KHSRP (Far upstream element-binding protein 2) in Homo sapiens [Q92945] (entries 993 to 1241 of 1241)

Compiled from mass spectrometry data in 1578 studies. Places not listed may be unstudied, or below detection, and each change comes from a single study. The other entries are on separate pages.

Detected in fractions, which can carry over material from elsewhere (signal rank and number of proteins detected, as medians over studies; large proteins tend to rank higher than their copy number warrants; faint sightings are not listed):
MDA-MB-231 cells, membranes [no. 610 of 4300 (1 study)]
HCT116 cells, nucleoli [no. 290 of 970 (1 study)]
MHCC97L cells, culture medium [no. 320 of 1100 (1 study)]
pancreatic cancer cell lines, nucleus [no. 510 of 2800 (1 study)]
T128 cells, cell surface [no. 530 of 2800 (1 study)]
iPSC-derived cortical neurons, insoluble fraction [no. 570 of 3200 (1 study)]
Huh7 cells, nucleus [no. 660 of 4200 (1 study)]
H522 cells, culture medium [no. 360 of 1300 (1 study)]
brain microvessels, microvessels [no. 420 of 1600 (1 study)]
MDA-MB-468 cells, culture medium [no. 520 of 2400 (1 study)]
JEG-3 cells, extracellular vesicles (Homo sapiens with Zika virus) [no. 430 of 1600 (1 study)]
pancreatic cancer stem cells, culture medium [no. 400 of 1400 (1 study)]
liver, RIPA-insoluble fraction [no. 420 of 1600 (1 study)]
LoVo cells, culture medium [no. 490 of 2100 (1 study)]
MDA-MB-231 cells, extracellular vesicles [no. 480 of 2000 (1 study)]
HEK293 cells, cytosol [no. 510 of 2200 (2 studies, 100 to 910)]
COLO 205 cells, culture medium [no. 510 of 2200 (1 study)]
K562 cells, lysosomes [no. 670 of 3700 (1 study)]
PNT2 cells, membranes [no. 610 of 3000 (1 study)]
OMM2.5 cells, extracellular vesicles [no. 450 of 1600 (1 study)]
fibroblasts, organelles [no. 920 of 6700 (1 study)]
HCT116 cells, extracellular vesicles [no. 480 of 1800 (1 study)]
L363 cells, cell surface [no. 630 of 3000 (1 study)]
MIA PaCa-2 cells, membranes [no. 560 of 2300 (1 study)]
BxPC-3 cells, culture medium [no. 590 of 2600 (1 study)]
JEG-3 cells, extracellular vesicles [no. 470 of 1600 (1 study)]
Jurkat cells, extracellular vesicles [no. 750 of 4100 (2 studies, 430 to 1100)]
LoVo cells, extracellular vesicles [no. 540 of 2000 (1 study)]
Expi293F cells, extracellular vesicles [no. 650 of 2900 (1 study)]
MCF7 cells, extracellular vesicles [no. 640 of 2600 (1 study)]
fetal cortex cerebroids, insoluble extracellular matrix fraction [no. 630 of 2500 (1 study)]
plasma cells, cell surface [no. 750 of 3500 (1 study)]
HEK293T cells, microsomes [no. 1000 of 6400 (1 study)]
colorectal cancer organoids, culture medium [no. 770 of 3700 (1 study)]
LNCaP cells, extracellular vesicles [no. 790 of 3800 (1 study)]
SUP-B15 cells, cell surface [no. 630 of 2300 (1 study)]
HT-29 cells, culture medium [no. 610 of 2200 (1 study)]
LAPC-4 cells, extracellular vesicles [no. 990 of 5600 (1 study)]
induced pluripotent stem cells, mitochondria-enriched membranes [no. 760 of 3300 (1 study)]
white matter, extracellular vesicles [no. 800 of 3500 (1 study)]
16HBE14o- cells, microvesicles (Homo sapiens with Mycobacteroides abscessus) [no. 910 of 4500 (1 study)]
N/TERT keratinocytes, cell surface [no. 720 of 2800 (1 study)]
SEM cells, cell surface [no. 660 of 2400 (1 study)]
RS4;11 cells, cell surface [no. 670 of 2400 (1 study)]
HT-29 cells, extracellular vesicles [no. 660 of 2300 (1 study)]
umbilical vein endothelial cells, mitochondria [no. 750 of 2900 (1 study)]
fibroblasts, organelles (Homo sapiens with Murine respirovirus) [no. 1100 of 6700 (1 study)]
NCCIT cells, membranes [no. 830 of 3400 (1 study)]
bronchial epithelial cells, mucus [no. 930 of 4000 (1 study)]
KM12L4a cells, culture medium [no. 780 of 2700 (1 study)]
HCT116 cells, mitochondria [no. 780 of 2700 (1 study)]
Huh7 cells, cytoplasm [no. 1100 of 5700 (1 study)]
HUVEC, culture medium [no. 850 of 3100 (1 study)]
cerebral cortex, microvessels [no. 1200 of 6100 (1 study)]
engineered vascular tissue, ECM-enriched extract (guanidine) [no. 1400 of 7800 (1 study)]
AMO-1 cells, cell surface [no. 850 of 3000 (2 studies, 760 to 950)]
SW480 cells, culture medium [no. 950 of 3700 (2 studies, 560 to 1300)]
nasal epithelial cells, mucus [no. 1000 of 4000 (1 study)]
virions (Zaire ebolavirus with Homo sapiens) [no. 990 of 3300 (1 study)]
MDA-MB-231 cells, cytosol [no. 1200 of 4200 (1 study)]
IMR-90 cells, insoluble fraction [no. 1700 of 7300 (1 study)]
NGP cells, plasma membrane [no. 1500 of 5500 (1 study)]
metastatic melanoma tissue, extracellular vesicles [no. 1800 of 6000 (1 study)]
A549 cells, early endosomes (Homo sapiens with Influenza A virus) [no. 2200 of 7400 (1 study)]

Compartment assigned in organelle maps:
nucleus [U2OS cells, NCI-H1568 cells, NCI-H1975 cells, NCI-H2009 cells, NCI-H727 cells, HEK293 cells, THP-1 cells, iNeurons]
nucleosol [HCC827 cells, MCF7 cells, NCI-H322 cells]

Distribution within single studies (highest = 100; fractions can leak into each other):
haematopoietic and lymphoid cancer cell lines 100, bone cancer cell lines 93, prostate cancer cell lines 78, endometrium cancer cell lines 77, down to thyroid cancer cells 44
ABC-1 cells 100, PC-3 cells 49, RERF-LC-KJ cells 22
hCMEC/D3 cells crude membranes 100, HBMEC/ciB cells crude membranes 87, HBMEC/ciB cells plasma membrane 51, hCMEC/D3 cells plasma membrane 48
HCC1187 cells 100, HCC1569 cells 75, HCC1937 cells 65, LCC2 cells 61, down to HCC70 cells 47
embryoid bodies 100, induced pluripotent stem cells 68, foreskin fibroblasts 52
Caki-1 cells 100, ECRF24 cells 73, ACHN cells 58, A-498 cells 53, down to Caki-2 cells 39
UT-7 cells 100, RS4;11 cells 78, Mono-Mac-6 cells 77, HEL92.1.7 cells 74, down to SET-2 cells 31
MIA PaCa-2 cells 100, AsPC-1 cells 68, PL45 cells 62, Hs 766T cells 37
2102Ep cells 100, embryonic stem cells 91, foreskin fibroblasts 46
PNT2 cells membranes 100, SK-BR-3 cells membranes 49, Caco-2 cells membranes 6
MKN cells 100, HFE cells 93, NUGC cells 47
stromal vascular fraction 100, white adipose tissue 55, adipocytes 36
HEK293T cells 100, HCT116 cells 81, RPE1 cells 60, U2OS cells 40
Hep3B cells 100, Huh7 cells 76, HLE cells 50, PH5CH hepatocytes 49, down to PLC/PRF/5 cells 16
K562 cells 100, NCI-H1975 cells 97, LPS141 cells 87, SK-MEL-2 cells 85, down to Jurkat cells 49
MIA PaCa-2 cells 100, SW1990 cells 78, Panc 10.05 cells 64, PANC-1 cells 57, down to HPAC cells 50
Hep3B cells 100, Huh7 cells 76, HLE cells 50, PH5CH cells 49, down to PLC/PRF/5 cells 16
A2780 cells 100, IGROV1 cells 83, ES-2 cells 67, SK-OV-3 cells 64, down to JHOC-5 cells 41
fractions of neural stem cells: nucleus 100, whole 36, cytosol 17
fractions of MDA-MB-231 cells: small extracellular vesicles 100, blebbisomes 36, large extracellular vesicles 30, motile vesicles 21

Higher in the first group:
doxycycline-induced EWSR1-FLI1 knockdown vs untreated [human A673 Ewing sarcoma cells with doxycycline-inducible EWSR1-FLI1 shRNA]: 1.6x (n=3)
SARS-CoV-2 infection vs mock [primary human brain astrocytes cultured from healthy cortical tissue]: 1.3x (n=3)
HIV-1 and SARS-CoV-2 co-infection vs mock [primary human brain astrocytes cultured from healthy cortical tissue]: 1.6x (n=3)
triple-negative breast tumor vs matched adjacent non-tumor tissue [surgically resected breast tissue from patients with triple-negative breast cancer]: 1.7x (n=9)
embryoid bodies vs iPSCs [embryoid bodies differentiated from human hi12 iPSCs vs human hi12 induced pluripotent stem cells]: 1.4x (n=3)
Httex1 72Q vs Httex1 16Q [urea-soluble insoluble fraction of human HEK293 cells transfected with huntingtin exon 1 constructs]: 2x (n=3)
YME1L siRNA vs control siRNA, in wild type [mitochondria isolated from human HEK293 cells]: 1.6x (n=3)
25 µM mitragynine (24 h) vs DMSO vehicle [human HT-29 colorectal adenocarcinoma cells]: 2.4x (n=5)
50 µM mitragynine (24 h) vs DMSO vehicle [human HT-29 colorectal adenocarcinoma cells]: 1.7x (n=5)
iPSC 201B7 vs parental dermal fibroblasts [human induced pluripotent stem cells 201B7 vs human dermal fibroblasts HDF1388 in culture]: 2.2x (n=3)
JC polyomavirus infection (day 14) vs mock infection [small extracellular vesicles from the supernatant of human iPSC-derived astrocytes]: 2x (n=4)
JC polyomavirus infection (day 21) vs mock infection [small extracellular vesicles from the supernatant of human iPSC-derived astrocytes]: 3.5x (n=4)
JC polyomavirus infection (day 28) vs mock infection [small extracellular vesicles from the supernatant of human iPSC-derived astrocytes]: 3x (n=4)
HSV-1 (MOI 1, 5 days) vs mock infection [human iPSC-derived (KOLF2.1J) neurons differentiated for 21 days]: 1.5x (n=3)
lymphocyte-rich hepatocellular carcinoma vs adjacent normal tissue [formalin-fixed paraffin-embedded liver tissue from patients with hepatocellular carcinoma]: 1.5x (n=13)
lung adenocarcinoma vs matched adjacent normal lung [surgically resected lung tissue from lung adenocarcinoma patients]: 1.7x (n=22)
100 nM crenolanib vs DMSO control [extracellular vesicles secreted by human MOLM-14 acute myeloid leukemia cells]: 1.4x (n=3)
day 21 neural stem cells vs day 0 iPSCs [3D neural stem cell spheroids derived from human SBAD2 iPSCs by neural induction vs human SBAD2 induced pluripotent stem cells]: 1.5x (n=5)
acinar cell carcinoma vs normal [formalin-fixed paraffin-embedded pancreas tissue from people]: 2.3x (n=9)
pancreatoblastoma vs normal [formalin-fixed paraffin-embedded pancreas tissue from people]: 2.6x (n=9)
salivary duct carcinoma vs non-tumoral tissue [FFPE salivary gland tissue from patients]: 3.3x (n=3)
10 µM TBBPS vs DMSO (8 days) [in vitro differentiated human SGBS adipocytes]: 1.8x (n=4)
lesional vs normally looking skin of psoriasis patients [skin biopsies of human volunteers and psoriasis patients]: 1.6x (n=5)
synovial sarcoma vs undifferentiated pleomorphic sarcoma [formalin-fixed paraffin-embedded soft tissue sarcoma tumours from patients]: 2.1x (n=8)
early-onset Alzheimer's disease vs age-matched cognitively unimpaired younger controls [post-mortem middle temporal lobe grey matter from human donors]: 2x (n=11)
PMA (24 h) vs untreated [human wild-type THP-1 cells]: 1.9x (n=4)
TNF plus Smac mimetic plus IDN-6556 (3 h) vs untreated [culture supernatant of human U937 cells]: 2x (n=4)
TNF plus Smac mimetic plus IDN-6556 (7 h) vs untreated [culture supernatant of human U937 cells]: 1.9x (n=4)
endometrial cancer vs symptomatic controls without cancer [voided urine of symptomatic post-menopausal women]: 2.2x (n=49)
RAD23B siRNA vs non-targeting control siRNA, in etoposide-induced senescent cells [human WI-38 fibroblasts made senescent by etoposide treatment]: 1.3x (n=4)

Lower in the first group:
osteogenic induction for 14 days vs growth medium (day 0), mock control cells [human ASC/TERT1 adipose-derived mesenchymal stem cells carrying an empty vector]: 1.5x (n=3)
adipogenic differentiation (14 days) vs undifferentiated [human bone marrow-derived mesenchymal stromal cells expanded in culture]: 1.9x (n=5)
doxycycline-induced EWSR1-ERG knockdown vs untreated [human CHLA-25 Ewing sarcoma cells with doxycycline-inducible EWSR1-ERG shRNA]: 1.8x (n=3)
neurons vs neural progenitor cells [cortical neurons differentiated from human induced pluripotent stem cells vs neural progenitor cells differentiated from human induced pluripotent stem cells]: 1.9x (n=6)
cortical organoids (BrainPhys medium) vs undifferentiated iPSCs [10-week cortical organoids differentiated from human induced pluripotent stem cells vs human induced pluripotent stem cells (UCLiOO017-A-1 line)]: 2.8x (n=3)
doxycycline-induced anti-PRSS35 shRNA vs anti-PRSS35 shRNA without doxycycline (DMSO) [extracellular matrix purified from cultured human dermal fibroblasts with inducible shRNA, treated with sorbitol]: 2.1x (n=3)
doxycycline-induced EWSR1-FLI1 knockdown vs untreated [human EW-1 Ewing sarcoma cells with doxycycline-inducible EWSR1-FLI1 shRNA]: 1.6x (n=3)
doxycycline-induced EWSR1-ERG knockdown vs untreated [human EW-3 Ewing sarcoma cells with doxycycline-inducible EWSR1-ERG shRNA]: 1.6x (n=3)
5 µM FRB44 vs untreated [patient-derived GNS166 glioma stem cells cultured as adherent neural stem cell cultures]: 1.5x (n=4)
ATP5F1B knockout vs wild type [human HEK293 cells]: 1.5x (n=3)
NDUFB10 knockout vs wild type [human HEK293T cells]: 1.6x (n=3)
MG132 vs DMSO in complete medium [human HEK293T cells]: 1.7x (n=4)
MG132 vs DMSO in cysteine-free medium [human HEK293T cells]: 1.9x (n=4)
LYSET knockout vs wild type [lysosomes purified from human HEK293T cells]: 1.8x (n=3)
day 12 of HC3X differentiation vs day 0 undifferentiated [human induced pluripotent stem cells undergoing hepatogenic differentiation]: 1.6x (n=4)
day 20 of HC3X differentiation vs day 0 undifferentiated [human induced pluripotent stem cells undergoing hepatogenic differentiation]: 1.6x (n=4)
ionizing radiation-induced senescence vs proliferating cells [human hTERT RPE-1 retinal pigment epithelial cells]: 2.3x (n=4)
Ngn2-induced neurons (18 days) vs hiPSCs [human hiPSC-derived Ngn2-induced neurons vs human hiPSCs]: 2.2x (n=2)
9 days of differentiation vs undifferentiated iPSCs [human iPSC-derived NGN2-induced glial-free excitatory neurons (igNeurons) differentiated from iPSCs]: 1.7x (n=3)
day 40 neurons vs undifferentiated iPSCs [human iPSC-derived NGN2-induced glial-free excitatory neurons (igNeurons) differentiated from iPSCs]: 3.5x (n=3)
day 14 of neuronal induction vs undifferentiated iPSCs [human iPSC-derived cells carrying doxycycline-inducible NGN2, cultured feeder-free]: 1.7x (n=3)
day 60 vs day 5 of maturation, wild type [human iPSC-derived cardiomyocytes]: 2x (n=3)
day 60 vs day 5 of maturation, cTnC D65A mutant [human iPSC-derived cardiomyocytes]: 6.7x (n=3)
day 5 vs day 0 of doxycycline-induced NGN3 differentiation [human NGN3-inducible iPSC-derived neurons (NGN3m line) differentiated in culture]: 1.6x (n=3)
day 5 vs day 3 of doxycycline-induced NGN3 differentiation [human NGN3-inducible iPSC-derived neurons (NGN3m line) differentiated in culture]: 1.8x (n=3)
day 17 of differentiation vs day 0 iPSCs [human Ff-I01 iPSCs differentiated into hepatocyte-like cells in 2D culture]: 1.8x (n=2)
day 21 of differentiation vs day 0 iPSCs [human Ff-I01 iPSCs differentiated into hepatocyte-like cells in 2D culture]: 2.1x (n=3)
MYLIP knockdown vs non-targeting control [lysosomes isolated by Lyso-IP from human K562 CRISPRi cells (total lysosomal extract)]: 1.4x (n=3)
ATP6V1E1 knockdown vs non-targeting control [lysosomes isolated by Lyso-IP from human K562 CRISPRi cells (total lysosomal extract)]: 2.4x (n=3)
severe alcohol-related hepatitis vs healthy liver [RIPA-insoluble protein fraction of human liver tissue]: 1.6x (n=11)
fibrotic uninvolved airways vs non-fibrotic control airways [airway cells laser-microdissected from human lung tissue sections]: 2x (n=6)
fibrotic honeycomb airways vs non-fibrotic control airways [airway cells laser-microdissected from human lung tissue sections]: 2.7x (n=6)
co-culture with neural progenitor cells vs spheroids alone [human MCF-7 breast cancer cells FACS-sorted from 3D spheroids]: 1.3x (n=4)
STARD7 shRNA knockdown vs control shRNA [human MCF7 breast cancer cells]: 1.8x (n=3)
palbociclib (7 days) vs DMSO, in serum-containing medium [human MDA-MB-231 breast cancer cells]: 1.7x (n=2)
palbociclib (7 days) vs DMSO, serum-free medium for the last 24 h [human MDA-MB-231 breast cancer cells]: 1.5x (n=3)
CPYPP (10 µM, 24 h) vs untreated [human MDA-MB-435 cells]: 2.3x (n=2)
day 10 vs day 1 of differentiation, with IGF1 [primary human myotubes differentiated in culture from skeletal muscle myoblasts in serum-free medium]: 1.5x (n=4)
wheldone (1 µM, 24 h) vs DMSO [human OVCAR3 ovarian cancer cells]: 1.5x (n=3)
day 59 duct-like organoids vs day 13 pancreatic progenitors [pancreatic cells differentiated in vitro from human embryonic stem cell line HUES8]: 1.3x (n=3)
doxycycline-induced EWSR1-FLI1 knockdown vs untreated [human RD-ES Ewing sarcoma cells with doxycycline-inducible EWSR1-FLI1 shRNA]: 1.5x (n=3)
day 8 vs day 0 of neuronal induction, 2D culture [human ReNcell neural stem cells differentiated into neurons]: 1.4x (n=2)
day 18 vs day 0 of neuronal induction, 2D culture [human ReNcell neural stem cells differentiated into neurons]: 1.8x (n=2)
day 8 vs day 0 of neuronal induction, 3D culture [human ReNcell neural stem cells differentiated into neurons]: 1.5x (n=2)
day 18 vs day 0 of neuronal induction, 3D culture [human ReNcell neural stem cells differentiated into neurons]: 2x (n=2)
vemurafenib-resistant vs vemurafenib-sensitive parental cells [human RKO colon carcinoma cells]: 1.7x (n=7)
retinoic acid in 10% FBS for 6 days vs undifferentiated [human SH-SY5Y neuroblastoma cells]: 1.6x (n=3)
periprosthetic joint infection vs non-infectious arthroplasty failure [sonicate fluid from arthroplasty components removed at revision surgery from people]: 1.8x (n=24)
TNF plus cycloheximide (4 h) vs before treatment [culture supernatant of human THP-1 cells]: 2.6x (n=4)
TNF plus cycloheximide (24 h) vs before treatment [culture supernatant of human THP-1 cells]: 1.6x (n=4)
PMA-differentiated M0 macrophages vs undifferentiated THP-1 monocytes [PMA-differentiated human THP-1 macrophages vs human THP-1 cells]: 1.5x (n=3)
DON plus prostratin vs untreated [human U937 promonocytic cells]: 1.3x (n=3)
aging vs control [human WI-38 fibroblast cells]: 2x

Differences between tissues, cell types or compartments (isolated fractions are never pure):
embryonal carcinoma cells vs foreskin fibroblasts [Homo sapiens]: 2.3x higher (n=3)
primary adipocytes vs stromal vascular fraction [Homo sapiens]: 2.8x lower (n=7)
anion exchange late peak vs protein extract [guanidine-HCl extracts of thoracic aortic aneurysm tissue from patients]: 18x lower (n=4)
heparin cation exchange peak vs protein extract [guanidine-HCl extracts of thoracic aortic aneurysm tissue from patients]: 22x lower (n=4)
density fraction 4 (endo-lysosomal-enriched EVs) vs fraction 1 (plasma membrane-enriched EVs) [extracellular vesicles isolated by density gradient from postmortem brain tissue of individuals with Alzheimer's disease]: 2.6x lower (n=8)
density fraction 8 vs fraction 1 [extracellular vesicles isolated by density gradient from postmortem brain tissue of individuals with Alzheimer's disease]: 6.1x lower (n=5)
immune-enriched vs tumor-enriched cellular neighborhood [archival FFPE triple-negative breast cancer tissue, laser-microdissected cellular neighborhoods]: 1.6x lower (n=4)
membrane/organelle fraction vs cytosol, resting cells [Homo sapiens CD4+ T cells]: 2.1x higher (n=3)
CD8+ T cells vs B cells [Homo sapiens]: 1.7x lower (n=4)
isolated cerebral vessels vs bulk cortical tissue [cortical brain tissue of healthy adult humans]: 2.5x lower (n=4)
nucleus vs cytoplasm in mock-infected cells [Homo sapiens cultured cells]: 1.9x higher (n=4)
embryonic stem cells vs foreskin fibroblasts [Homo sapiens]: 2x higher (n=3)
epithelium overlying fibroblastic foci vs IPF alveoli [laser-capture microdissected formalin-fixed lung tissue from humans]: 1.6x higher (n=11)
foreskin fibroblasts vs HS980 embryonic stem cells [Homo sapiens]: 1.4x lower (n=3)
nuclear vs cytoplasmic fraction, mock-infected [Homo sapiens foreskin fibroblasts]: 1.8x higher (n=3)
plasma membrane vs crude membrane in HBMEC/ciB cells [Homo sapiens HBMEC/ciB cells]: 1.6x lower (n=3)
plasma membrane vs crude membrane in hCMEC/D3 cells [Homo sapiens hCMEC/D3 cells]: 2.2x lower (n=3)
nuclear fraction vs cytoplasmic fraction [Homo sapiens HEK293F cells]: 16x higher (n=4)
HepG2 cells vs PH5CH hepatocytes [Homo sapiens]: 1.6x lower (n=3)
neurites vs somata, wild-type ZNF804A [Homo sapiens iPSC-derived cortical neurons]: 2.1x lower (n=5)
CD44-negative GLAST-negative oligodendrocyte-like cells vs CD44-positive GLAST-positive astrocyte-like cells [sorted cells of the IDH1-mutant astrocytoma-derived line LGG275 after growth factor withdrawal]: 1.8x higher (n=3)
liver sinusoidal endothelial cells vs hepatocytes [Homo sapiens]: 1.7x higher (n=3)
blood vessels vs alveoli [laser-microdissected formalin-fixed paraffin-embedded lung sections from people with idiopathic pulmonary fibrosis]: 1.9x lower (n=3)
MCF-7 vs HEK293 cells [Homo sapiens]: 3x lower (n=3)
MoVes vs small EVs [extracellular vesicles from human MDA-MB-231 breast cancer cells]: 4.7x lower (n=3)
nucleus vs whole cell input [human neural stem cells]: 2.6x higher (n=4)
nucleus vs cytosol [human neural stem cells]: 5.4x higher (n=4)
stroma vs tumor epithelium [Homo sapiens]: 1.5x lower (n=15)
PC3 vs 22RV1 cells, both vehicle controls in full medium [Homo sapiens]: 1.7x lower (n=2)
SCC-25 cells vs HSC-6 cells [Homo sapiens]: 1.8x lower (n=3)
small extracellular vesicles vs cell lysate [human SW480 colorectal cancer cells]: quantified only in SW480 lysate (n=3)
small membrane-bound remnants vs cell lysate [human SW620 colorectal cancer cells]: 8.1x lower (n=3)
extruded nanovesicles vs whole cell lysate [Homo sapiens trophectoderm stem cells]: 18x lower (n=5)
whole adipose tissue vs stromal vascular fraction [Homo sapiens]: 1.8x lower (n=7)

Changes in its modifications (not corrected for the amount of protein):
K109 acetylation (Q92945): MS-275 (3 µM, 24 h) vs untreated [human HAP1 cells]: 1.4x lower (n=3)
K121 acetylation (Q92945): KANSL2 knockout vs wild type [human JJN3 multiple myeloma cells]: 1.5x higher (n=4)
K87 acetylation (Q92945): MS-275 (3 µM, 24 h) vs untreated [human HAP1 cells]: 1.4x lower (n=3)
S125 phosphorylation (Q92945): MRTX1257 (24 h) vs DMSO [human MIA PaCa-2 pancreatic cancer cells]: 1.5x higher (n=4)
S125 phosphorylation (Q92945): SCF (30 min) vs untreated [human skin-derived mast cells cultured from skin]: 1.7x higher (n=3)
S125 phosphorylation (Q92945): SCF (30 min) vs untreated [human skin-derived mast cells cultured from foreskin tissue]: 1.7x higher (n=3)
S125 phosphorylation (Q92945): TNF plus Smac mimetic plus IDN-6556 vs TNF plus Smac mimetic (3 h) [human U937 cells (control clones)]: 7.6x lower (n=7)
S129 phosphorylation (Q92945): 10% serum (10 min) vs untreated [human MIA PaCa-2 cells]: 8.2x lower (n=4)
S144 phosphorylation (Q92945): 10% serum (10 min) vs untreated [human BT-474 cells]: 44x higher (n=4)
S144 phosphorylation (Q92945): SCF (30 min) vs untreated [human skin-derived mast cells cultured from skin]: quantified only in SCF 30 min (n=3)
S144 phosphorylation (Q92945): SCF (30 min) vs untreated [human skin-derived mast cells cultured from foreskin tissue]: quantified only in SCF 30 min (n=3)
S181 phosphorylation (Q92945): SARS-CoV-2 infection (24 h) vs mock [human A549-ACE2 cells]: 3.2x higher (n=3)
S181 phosphorylation (Q92945): vincristine vs untreated [human BE(2)-C MYCN-amplified neuroblastoma cells]: 3.6x higher (n=3)
S181 phosphorylation (Q92945): osimertinib-resistant AZR3 vs sensitive parental, both treated with 50 nM osimertinib for 1 h [human H1975 lung adenocarcinoma cells]: 1.7x lower (n=3)
S181 phosphorylation (Q92945): USP7 inhibitor (4 h) vs untreated [human retinal pigment epithelial cells]: 1.6x higher (n=2)
S181 phosphorylation (Q92945): okadaic acid vs untreated [human retinal pigment epithelial cells]: 1.4x lower (n=3)
S181 phosphorylation (Q92945): 2 µM rosiglitazone vs solvent control [differentiated human SGBS adipocytes at day 12]: quantified only in rosiglitazone (n=4)
S181 phosphorylation (Q92945): differentiated adipocytes (solvent) vs preadipocytes [differentiated human SGBS adipocytes at day 12 vs human SGBS preadipocytes]: quantified only in preadipocytes (n=4)
S193 phosphorylation (Q92945): overnight delay vs direct processing, both snap-frozen [mononuclear cells from acute myeloid leukemia patient blood, snap-frozen]: quantified only in overnight, snap-frozen (n=2)
S193 phosphorylation (Q92945): 18 nM carfilzomib (24 h) vs DMSO [human MM.1S multiple myeloma cells]: 7.4x higher (n=3)
S193 phosphorylation (Q92945): USP7 inhibitor (2 h) vs untreated [human retinal pigment epithelial cells]: 2.8x higher (n=3)
S193 phosphorylation (Q92945): USP7 inhibitor (4 h) vs untreated [human retinal pigment epithelial cells]: 2.6x higher (n=2)
S193 phosphorylation (Q92945): okadaic acid vs untreated [human retinal pigment epithelial cells]: 5.4x higher (n=3)
S274 phosphorylation (Q92945): MitoQ vs untreated [human BE(2)-C MYCN-amplified neuroblastoma cells]: quantified only in MitoQ (n=3)
S274 phosphorylation (Q92945): overnight delay vs direct processing, both snap-frozen [mononuclear cells from acute myeloid leukemia patient blood, snap-frozen]: quantified only in overnight, snap-frozen (n=2)
S274 phosphorylation (Q92945): 18 nM carfilzomib (24 h) vs DMSO [human MM.1S multiple myeloma cells]: 29x higher (n=3)
S274 phosphorylation (Q92945): SCF (8 min) vs untreated [human skin-derived mast cells cultured from skin]: 1.6x lower (n=3)
S274 phosphorylation (Q92945): SCF (8 min) vs untreated [human skin-derived mast cells cultured from foreskin tissue]: 1.6x lower (n=3)
S274 phosphorylation (Q92945): TNF (3 h) vs DMSO vehicle [human U937 cells (control clones)]: 8.2x higher (n=7)
S274 phosphorylation (Q92945): TNF plus Smac mimetic plus IDN-6556 vs TNF plus Smac mimetic (3 h) [human U937 cells (control clones)]: 23x lower (n=7)
S480 phosphorylation (Q92945): vincristine vs untreated [human BE(2)-C MYCN-amplified neuroblastoma cells]: 4.1x higher (n=3)
S480 phosphorylation (Q92945): MRTX1257 (24 h) vs DMSO [human NCI-H358 lung cancer cells]: 1.4x higher (n=4)
S480 phosphorylation (Q92945): calcium ionophore-derived EVs (30 min) vs PBS [human HMEC-1 microvascular endothelial cells]: 1.6x lower (n=3)
S480 phosphorylation (Q92945): cisplatin for 24 h vs untreated, V5 control cells [human OVCAR5 ovarian cancer cells]: 2x higher (n=4)
S480 phosphorylation (Q92945): okadaic acid vs untreated [human retinal pigment epithelial cells]: 1.4x lower (n=3)
S480 phosphorylation (Q92945): DYRK1A(WT)-SFB overexpression vs parental [human RPE-1 retinal pigment epithelial cells]: 1.6x higher (n=4)
S480 phosphorylation (Q92945): kinase-dead DYRK1A(K188R)-SFB vs wild-type DYRK1A-SFB overexpression [human RPE-1 retinal pigment epithelial cells]: 1.7x lower (n=4)
S480 phosphorylation (Q92945): 8 days vs 0 min of differentiation [human pluripotent stem cells differentiating into cerebral organoids]: 1.4x higher (n=4)
T100 phosphorylation (Q92945): MRTX1257 (24 h) vs DMSO [human NCI-H358 lung cancer cells]: 1.6x higher (n=4)
T100 phosphorylation (Q92945): MRTX1257 (24 h) vs DMSO [human MIA PaCa-2 pancreatic cancer cells]: 1.3x higher (n=4)
T100 phosphorylation (Q92945): copanlisib plus subasumstat (24 h) vs vehicle control (24 h) [human pancreatic ductal adenocarcinoma cells]: 1.6x higher (n=3)
T100 phosphorylation (Q92945): okadaic acid vs untreated [human retinal pigment epithelial cells]: 2.4x higher (n=3)
T100 phosphorylation (Q92945): DYRK1B-SFB overexpression (doxycycline, 36 h) vs DYRK1B control line [human RPE1 epithelial cells]: 1.7x higher (n=2)
T100 phosphorylation (Q92945): 4 days vs 0 min of differentiation [human pluripotent stem cells differentiating into cerebral organoids]: 1.3x higher (n=4)
T195 phosphorylation (Q92945): DYRK1B-SFB overexpression (doxycycline, 36 h) vs DYRK1B control line [human RPE1 epithelial cells]: 1.8x higher (n=2)
Y4 phosphorylation (Q92945): regorafenib, selumetinib, vemurafenib and GDC-0994 combination vs vehicle [human SW620 colorectal carcinoma cells]: 1.6x higher (n=2)